**Drosophila melanogaster CG8520 (CG8520, isoform A)**

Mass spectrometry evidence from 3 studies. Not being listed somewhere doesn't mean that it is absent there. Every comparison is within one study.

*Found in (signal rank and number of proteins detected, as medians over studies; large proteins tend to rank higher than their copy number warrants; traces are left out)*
• whole body  #1500 of 3100 (1 study)
• S2R+ cells  #1900 of 4200 (1 study)
• head  #2800 of 5300 (1 study)